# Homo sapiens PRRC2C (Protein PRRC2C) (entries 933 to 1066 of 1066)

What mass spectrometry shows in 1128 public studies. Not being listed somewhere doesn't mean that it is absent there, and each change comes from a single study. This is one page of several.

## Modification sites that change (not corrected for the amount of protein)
* S2694 phosphorylation (Q9Y520): activation for 15 min vs unstimulated, in human Jurkat T cells: 3.3× lower (n=3)
* S2694 phosphorylation (Q9Y520): cisplatin for 24 h vs untreated, V5-CT45 cells, in human OVCAR5 ovarian cancer cells: 8.6× higher (n=4)
* S2699 phosphorylation (Q9Y520): CRP-XL (10 µg/ml, 5 min) vs resting, in washed blood platelets from healthy adult volunteers: 2.2× lower (n=5)
* S289 phosphorylation (Q9Y520): 10% serum (10 min) vs untreated, in human cardiac myocytes (HCM) in culture: 4.8× lower (n=4)
* S289 phosphorylation (Q9Y520): USP7 inhibitor (4 h) vs untreated, in human retinal pigment epithelial cells: 1.7× higher (n=2)
* S289 phosphorylation (Q9Y520): okadaic acid vs untreated, in human retinal pigment epithelial cells: 2.7× higher (n=3)
* S298 phosphorylation (Q9Y520): 30 min anti-IgM stimulation vs unstimulated, both with DMSO solvent, in human BL-2 Burkitt lymphoma cells: 1.7× higher (n=2)
* S30 phosphorylation (Q9Y520): USP7 inhibitor (2 h) vs untreated, in human retinal pigment epithelial cells: 1.7× higher (n=3)
* S30 phosphorylation (Q9Y520): USP7 inhibitor (4 h) vs untreated, in human retinal pigment epithelial cells: 3.4× higher (n=2)
* S30 phosphorylation (Q9Y520): okadaic acid vs untreated, in human retinal pigment epithelial cells: 1.9× higher (n=3)
* S300 phosphorylation (Q9Y520): 10% serum (10 min) vs untreated, in human cardiac myocytes (HCM) in culture: 21× higher (n=4)
* S350 phosphorylation (Q9Y520): vvDD-IL2 vaccinia virus infection vs mock, in human PANC-1 pancreatic carcinoma cells: 1.9× higher (n=4)
* S395 phosphorylation (Q9Y520): 10% serum (10 min) vs untreated, in human cardiac myocytes (HCM) in culture: 4.8× lower (n=4)
* S395 phosphorylation (Q9Y520): USP7 inhibitor (2 h) vs untreated, in human retinal pigment epithelial cells: 1.4× higher (n=3)
* S395 phosphorylation (Q9Y520): USP7 inhibitor (4 h) vs untreated, in human retinal pigment epithelial cells: 2.1× higher (n=2)
* S395 phosphorylation (Q9Y520): okadaic acid vs untreated, in human retinal pigment epithelial cells: 2.2× higher (n=3)
* S395 phosphorylation (Q9Y520): DYRK1A(WT)-SFB overexpression vs parental, in human RPE-1 retinal pigment epithelial cells: 1.5× higher (n=4)
* S395 phosphorylation (Q9Y520): kinase-dead DYRK1A(K188R)-SFB vs wild-type DYRK1A-SFB overexpression, in human RPE-1 retinal pigment epithelial cells: 1.4× lower (n=4)
* S500 phosphorylation (Q9Y520): MRTX1257 (72 h) vs DMSO, in human NCI-H358 lung cancer cells: 1.8× lower (n=4)
* S633 phosphorylation (Q9Y520): HBSS starvation (1 h) vs fed DMEM, in human A549 cells: 2.2× higher (n=6)
* S633 phosphorylation (Q9Y520): vvDD-IL2 vaccinia virus infection vs mock, in human PANC-1 pancreatic carcinoma cells: 1.4× higher (n=4)
* S633 phosphorylation (Q9Y520): okadaic acid vs untreated, in human retinal pigment epithelial cells: 2× lower (n=3)
* S636 phosphorylation (Q9Y520): HBSS starvation (1 h) vs fed DMEM, in human A549 cells: 2.2× higher (n=6)
* S636 phosphorylation (Q9Y520): USP7 inhibitor (2 h) vs untreated, in human retinal pigment epithelial cells: 1.7× higher (n=3)
* S636 phosphorylation (Q9Y520): USP7 inhibitor (4 h) vs untreated, in human retinal pigment epithelial cells: 1.8× higher (n=2)
* S636 phosphorylation (Q9Y520): okadaic acid vs untreated, in human retinal pigment epithelial cells: 1.9× higher (n=3)
* S636 and/or T641 phosphorylation (Q9Y520): DYRK1B-SFB overexpression (doxycycline, 36 h) vs DYRK1B control line, in human RPE1 epithelial cells: 1.5× higher (n=2)
* S779 phosphorylation (Q9Y520): HBSS starvation (1 h) vs fed DMEM, in human A549 cells: 1.6× lower (n=6)
* S779 phosphorylation (Q9Y520): 10% serum (10 min) vs untreated, in human cardiac myocytes (HCM) in culture: 1.8× higher (n=4)
* S779 phosphorylation (Q9Y520): DYRK1A(WT)-SFB overexpression vs parental, in human RPE-1 retinal pigment epithelial cells: 1.4× higher (n=4)
* S779 phosphorylation (Q9Y520): LB-100 (4 µM, 12 h) vs untreated, in human SW-480 colorectal adenocarcinoma cells: 2.9× higher (n=4)
* S779 phosphorylation (Q9Y520): 10 µM ALGERNON (72 h) vs untreated, in human U251 glioblastoma cells: 1.9× higher (n=4)
* S779 phosphorylation (Q9Y520): ionizing irradiation vs untreated, urea lysis, in human U2OS osteosarcoma cells: 1.8× lower (n=3)
* S785 phosphorylation (Q9Y520): 10% serum (10 min) vs untreated, in human BT-474 cells: 3.9× lower (n=4)
* S785 phosphorylation (Q9Y520): 10% serum (10 min) vs untreated, in human cardiac myocytes (HCM) in culture: 2× lower (n=4)
* S785 phosphorylation (Q9Y520): 10% serum (10 min) vs untreated, in human ML-1 cells: 12× lower (n=4)
* S799 phosphorylation (Q9Y520): 10% serum (10 min) vs untreated, in human BT-474 cells: 41× higher (n=4)
* S799 phosphorylation (Q9Y520): 10% serum (10 min) vs untreated, in human ML-1 cells: 6.3× higher (n=4)
* S867 phosphorylation (Q9Y520): Prostetin (250 nM, 1 h) vs DMSO, both stimulated with bFGF, in human D425 medulloblastoma cells: 2.2× higher (n=3)
* S867 phosphorylation (Q9Y520): USP7 inhibitor (2 h) vs untreated, in human retinal pigment epithelial cells: 1.6× higher (n=3)
* S867 phosphorylation (Q9Y520): USP7 inhibitor (4 h) vs untreated, in human retinal pigment epithelial cells: 2.2× higher (n=2)
* S867 phosphorylation (Q9Y520): okadaic acid vs untreated, in human retinal pigment epithelial cells: 5.6× higher (n=3)
* S878 phosphorylation (Q9Y520): MRTX1257 (24 h) vs DMSO, in human NCI-H358 lung cancer cells: 1.4× lower (n=4)
* S878 phosphorylation (Q9Y520): cisplatin for 24 h vs untreated, V5 control cells, in human OVCAR5 ovarian cancer cells: 3.4× higher (n=4)
* S878 phosphorylation (Q9Y520): MRTX1257 (72 h) vs DMSO, in human SW837 colorectal cancer cells: 2× lower (n=4)
* S924 phosphorylation (Q9Y520): hypoxia and glucose deprivation vs normoxia and glucose-replete, in human 5637 bladder cancer cells: 2.1× lower (n=3)
* S924 phosphorylation (Q9Y520): MRTX1257 (24 h) vs DMSO, in human NCI-H358 lung cancer cells: 2.5× lower (n=4)
* S924 phosphorylation (Q9Y520): 10% serum (10 min) vs untreated, in human HaCaT cells: 2.5× higher (n=4)
* S924 phosphorylation (Q9Y520): advanced heart failure vs non-failing control, in left ventricle myocardium of adult humans: 2.4× lower (n=8)
* S924 phosphorylation (Q9Y520): 4 days vs 0 min of differentiation, in human pluripotent stem cells differentiating into cerebral organoids: 2.4× higher (n=4)
* S924 phosphorylation (Q9Y520): 8 days vs 0 min of differentiation, in human pluripotent stem cells differentiating into cerebral organoids: 2.1× higher (n=4)
* S924 phosphorylation (Q9Y520): additional 10% serum (10 min) vs untreated, in human SU-DHL-4 cells: 2.2× lower (n=4)
* S926 phosphorylation (Q9Y520): doxycycline-induced KRAS G12D vs vehicle, in human iPSC-derived alveolar epithelial type 2 cells carrying doxycycline-inducible KRAS G12D: 1.3× higher (n=4)
* S926 phosphorylation (Q9Y520): PPP1R9B knockout vs parental cells, in human MDA-MB-231 breast cancer cells: 28× higher (n=3)
* S926 phosphorylation (Q9Y520): MRTX1257 (24 h) vs DMSO, in human MIA PaCa-2 pancreatic cancer cells: 1.4× lower (n=4)
* S929 phosphorylation (Q9Y520): doxycycline-induced KRAS G12D vs vehicle, in human iPSC-derived alveolar epithelial type 2 cells carrying doxycycline-inducible KRAS G12D: 1.5× higher (n=4)
* S940 phosphorylation (Q9Y520): 10% serum (10 min) vs untreated, in human cardiac myocytes (HCM) in culture: 7.4× lower (n=4)
* S975 phosphorylation (Q9Y520): vvDD-IL2 vaccinia virus infection vs mock, in human PANC-1 pancreatic carcinoma cells: 6.6× higher (n=4)
* T1244 phosphorylation (Q9Y520): hypoxia and glucose deprivation vs normoxia and glucose-replete, in human 5637 bladder cancer cells: 1.6× lower (n=3)
* T1244 and/or S1246 phosphorylation (Q9Y520): USP7 inhibitor (4 h) vs untreated, in human retinal pigment epithelial cells: 1.4× higher (n=2)
* T1244 and/or S1246 phosphorylation (Q9Y520): okadaic acid vs untreated, in human retinal pigment epithelial cells: 1.9× higher (n=3)
* T1265 phosphorylation (Q9Y520): SARS-CoV-2 infection (24 h) vs mock, in human A549-ACE2 cells: 1.8× higher (n=3)
* T1267 phosphorylation (Q9Y520): SARS-CoV-2 infection (24 h) vs mock, in human A549-ACE2 cells: 1.7× higher (n=3)
* T1523 phosphorylation (Q9Y520): 10% serum (10 min) vs untreated, in human ML-1 cells: 3.5× higher (n=4)
* T1965 phosphorylation (Q9Y520): USP7 inhibitor (4 h) vs untreated, in human retinal pigment epithelial cells: 1.5× higher (n=2)
* T1965 phosphorylation (Q9Y520): okadaic acid vs untreated, in human retinal pigment epithelial cells: 1.6× higher (n=3)
* T1965 phosphorylation (Q9Y520): SCF (30 min) vs untreated, in human skin-derived mast cells cultured from skin: 2× higher (n=3)
* T1965 phosphorylation (Q9Y520): SCF (30 min) vs untreated, in human skin-derived mast cells cultured from foreskin tissue: 2× higher (n=3)
* T1980 phosphorylation (Q9Y520): 10% serum (10 min) vs untreated, in human DLD-1 cells: 1.9× higher (n=4)
* T1980 phosphorylation (Q9Y520): 10% serum (10 min) vs untreated, in human HepG2 cells: 1.7× higher (n=4)
* T2673 phosphorylation (Q9Y520): HBSS starvation (1 h) vs fed DMEM, in human A549 cells: 1.6× lower (n=6)
* T2673 phosphorylation (Q9Y520): 30 min anti-IgM stimulation vs unstimulated, both with DMSO solvent, in human BL-2 Burkitt lymphoma cells: 1.9× lower (n=2)
* T2673 phosphorylation (Q9Y520): 10% serum (10 min) vs untreated, in human cardiac myocytes (HCM) in culture: 1.7× lower (n=4)
* T2673 phosphorylation (Q9Y520): MRTX1257 (72 h) vs DMSO, in human NCI-H358 lung cancer cells: 1.6× higher (n=4)
* T2673 phosphorylation (Q9Y520): 10% serum (10 min) vs untreated, in human HaCaT cells: 2.4× lower (n=4)
* T2673 phosphorylation (Q9Y520): Salmonella infection (30 min) vs uninfected, in human HCT116 cells: 1.9× lower (n=3)
* T2673 phosphorylation (Q9Y520): calcium ionophore-derived EVs (30 min) vs PBS, in human HMEC-1 microvascular endothelial cells: 1.9× lower (n=3)
* T2673 phosphorylation (Q9Y520): FGF4 (1 h) vs untreated, in human MCF-7 breast cancer cells: 6× lower (n=3)
* T2673 phosphorylation (Q9Y520): lapatinib (24 h) vs DMSO, in human OE19 oesophageal adenocarcinoma cells: 1.7× higher (n=3)
* T2673 phosphorylation (Q9Y520): vvDD-IL2 vaccinia virus infection vs mock, in human PANC-1 pancreatic carcinoma cells: 2.4× lower (n=4)
* T2673 phosphorylation (Q9Y520): USP7 inhibitor (2 h) vs untreated, in human retinal pigment epithelial cells: 1.8× higher (n=3)
* T2673 phosphorylation (Q9Y520): USP7 inhibitor (4 h) vs untreated, in human retinal pigment epithelial cells: 2.5× higher (n=2)
* T2673 phosphorylation (Q9Y520): okadaic acid vs untreated, in human retinal pigment epithelial cells: 3.5× higher (n=3)
* T2673 phosphorylation (Q9Y520): DYRK1B-SFB overexpression (doxycycline, 36 h) vs DYRK1B control line, in human RPE1 epithelial cells: 1.4× higher (n=2)
* T2673 phosphorylation (Q9Y520): DYRK1A(WT)-SFB overexpression vs parental, in human RPE-1 retinal pigment epithelial cells: 2× higher (n=4)
* T2673 phosphorylation (Q9Y520): kinase-dead DYRK1A(K188R)-SFB vs wild-type DYRK1A-SFB overexpression, in human RPE-1 retinal pigment epithelial cells: 2× lower (n=4)
* T2673 phosphorylation (Q9Y520): 2 µM rosiglitazone vs solvent control, in differentiated human SGBS adipocytes at day 12: quantified only in rosiglitazone (n=4)
* T2673 phosphorylation (Q9Y520): differentiated adipocytes (solvent) vs preadipocytes, in differentiated human SGBS adipocytes at day 12 vs human SGBS preadipocytes: quantified only in preadipocytes (n=4)
* T2673 phosphorylation (Q9Y520): SCF (30 min) vs untreated, in human skin-derived mast cells cultured from skin: 2.2× lower (n=3)
* T2673 phosphorylation (Q9Y520): SCF (30 min) vs untreated, in human skin-derived mast cells cultured from foreskin tissue: 2.2× lower (n=3)
* T2673 phosphorylation (Q9Y520): 4 days vs 0 min of differentiation, in human pluripotent stem cells differentiating into cerebral organoids: 1.6× lower (n=4)
* T2673 phosphorylation (Q9Y520): 8 days vs 0 min of differentiation, in human pluripotent stem cells differentiating into cerebral organoids: 1.4× lower (n=4)
* T2673 phosphorylation (Q9Y520): LB-100 (4 µM, 12 h) vs untreated, in human SW-480 colorectal adenocarcinoma cells: 2.2× higher (n=4)
* T2673 phosphorylation (Q9Y520): lipid-tethered Siglec-9 glycopolypeptide vs vehicle, both with LPS for 5 min, in CMAS knockout THP-1 macrophages stimulated with LPS: 1.4× lower (n=3)
* T2673 phosphorylation (Q9Y520): ionizing irradiation vs untreated, urea lysis, in human U2OS osteosarcoma cells: 2.1× lower (n=3)
* T2673 phosphorylation (Q9Y520): ionizing irradiation vs untreated, RNA-Bee lysis, in human U2OS osteosarcoma cells: 1.7× lower (n=3)
* T2682 phosphorylation (Q9Y520): 10% serum (10 min) vs untreated, in human cardiac myocytes (HCM) in culture: 1.9× lower (n=4)
* T2682 phosphorylation (Q9Y520): VEGFA (5 min) vs untreated, in human coronary artery endothelial cells in culture: 2.1× lower (n=4)
* T2682 phosphorylation (Q9Y520): MRTX1257 (72 h) vs DMSO, in human NCI-H358 lung cancer cells: 1.3× higher (n=4)
* T2682 phosphorylation (Q9Y520): 10% serum (10 min) vs untreated, in human HaCaT cells: 2.4× lower (n=4)
* T2682 phosphorylation (Q9Y520): Salmonella infection (30 min) vs uninfected, in human HCT116 cells: 1.7× lower (n=3)
* T2682 phosphorylation (Q9Y520): activation for 15 min vs unstimulated, in human Jurkat T cells: 1.8× lower (n=3)
* T2682 phosphorylation (Q9Y520): FGF4 (1 h) vs untreated, in human MCF-7 breast cancer cells: 3.6× lower (n=3)
* T2682 phosphorylation (Q9Y520): 10% serum (10 min) vs untreated, in human ML-1 cells: 1.7× lower (n=4)
* T2682 phosphorylation (Q9Y520): cisplatin for 24 h vs untreated, V5-CT45 cells, in human OVCAR5 ovarian cancer cells: 1.9× higher (n=4)
* T2682 phosphorylation (Q9Y520): vvDD-IL2 vaccinia virus infection vs mock, in human PANC-1 pancreatic carcinoma cells: 1.8× lower (n=4)
* T2682 phosphorylation (Q9Y520): USP7 inhibitor (2 h) vs untreated, in human retinal pigment epithelial cells: 1.5× higher (n=3)
* T2682 phosphorylation (Q9Y520): USP7 inhibitor (4 h) vs untreated, in human retinal pigment epithelial cells: 1.7× higher (n=2)
* T2682 phosphorylation (Q9Y520): okadaic acid vs untreated, in human retinal pigment epithelial cells: 1.9× higher (n=3)
* T2682 phosphorylation (Q9Y520): DYRK1B-SFB overexpression (doxycycline, 36 h) vs DYRK1B control line, in human RPE1 epithelial cells: 4.7× higher (n=2)
* T2682 phosphorylation (Q9Y520): DYRK1A(WT)-SFB overexpression vs parental, in human RPE-1 retinal pigment epithelial cells: 3× higher (n=4)
* T2682 phosphorylation (Q9Y520): kinase-dead DYRK1A(K188R)-SFB vs wild-type DYRK1A-SFB overexpression, in human RPE-1 retinal pigment epithelial cells: 2.8× lower (n=4)
* T2682 phosphorylation (Q9Y520): 2 µM rosiglitazone vs solvent control, in differentiated human SGBS adipocytes at day 12: 3× higher (n=4)
* T2682 phosphorylation (Q9Y520): differentiated adipocytes (solvent) vs preadipocytes, in differentiated human SGBS adipocytes at day 12 vs human SGBS preadipocytes: 20× lower (n=4)
* T2682 phosphorylation (Q9Y520): 4 days vs 0 min of differentiation, in human pluripotent stem cells differentiating into cerebral organoids: 1.4× lower (n=4)
* T2682 phosphorylation (Q9Y520): LB-100 (4 µM, 12 h) vs untreated, in human SW-480 colorectal adenocarcinoma cells: 1.6× higher (n=4)
* T2684 phosphorylation (Q9Y520): vvDD-IL2 vaccinia virus infection vs mock, in human PANC-1 pancreatic carcinoma cells: 1.8× lower (n=4)
* T2693 phosphorylation (Q9Y520): vvDD-IL2 vaccinia virus infection vs mock, in human PANC-1 pancreatic carcinoma cells: 1.4× lower (n=4)
* T2693 phosphorylation (Q9Y520): okadaic acid vs untreated, in human retinal pigment epithelial cells: 1.4× higher (n=3)
* T629 phosphorylation (Q9Y520): CT45 siRNA vs control siRNA, untreated, in human 59M ovarian cancer cells: 2.1× higher (n=4)
* T821 phosphorylation (Q9Y520): 30 min anti-IgM stimulation vs unstimulated, both with DMSO solvent, in human BL-2 Burkitt lymphoma cells: 2.1× higher (n=2)
* T822 phosphorylation (Q9Y520): 30 min anti-IgM stimulation vs unstimulated, both with DMSO solvent, in human BL-2 Burkitt lymphoma cells: 1.8× higher (n=2)
* T822 phosphorylation (Q9Y520): 10% serum (10 min) vs untreated, in human cardiac myocytes (HCM) in culture: 1.5× higher (n=4)
* T822 phosphorylation (Q9Y520): 10% serum (10 min) vs untreated, in human DLD-1 cells: 1.6× higher (n=4)
* T822 phosphorylation (Q9Y520): 2 µM rosiglitazone vs solvent control, in differentiated human SGBS adipocytes at day 12: 1.7× lower (n=4)
* T822 phosphorylation (Q9Y520): lipid-tethered Siglec-9 glycopolypeptide vs vehicle, both with LPS for 5 min, in CMAS knockout THP-1 macrophages stimulated with LPS: 1.7× higher (n=3)
* Y164 phosphorylation (Q9Y520): 30 min anti-IgM stimulation vs unstimulated, both with DMSO solvent, in human BL-2 Burkitt lymphoma cells: 1.4× higher (n=2)
* Y17 tyrosine phosphorylation (Q9Y520): 3-IB-PP1 (15 min) vs DMSO, in human TMD8 B-cell lymphoma cells expressing analog-sensitive CSK-T266G: 1.8× higher (n=2)
* Y1971 phosphorylation (Q9Y520): 30 min anti-IgM stimulation vs unstimulated, both with DMSO solvent, in human BL-2 Burkitt lymphoma cells: 2.6× higher (n=2)
* Y2190 phosphorylation (Q9Y520): 30 min anti-IgM stimulation vs unstimulated, both with DMSO solvent, in human BL-2 Burkitt lymphoma cells: 2.6× higher (n=2)
* Y26 phosphotyrosine (Q9Y520): BTK L528W vs wild-type BTK, both DMSO-treated, in human TMD8 lymphoma cells expressing BTK: 1.5× lower (n=2)
* Y26 phosphotyrosine (Q9Y520): pirtobrutinib vs DMSO in wild-type BTK cells, in human TMD8 lymphoma cells expressing BTK: 1.9× lower (n=2)
* Y26 phosphotyrosine (Q9Y520): pirtobrutinib vs DMSO in BTK L528W cells, in human TMD8 lymphoma cells expressing BTK: 2.5× lower (n=3)
* Y812 phosphotyrosine (Q9Y520): pirtobrutinib vs DMSO in BTK L528W cells, in human TMD8 lymphoma cells expressing BTK: 1.3× lower (n=3)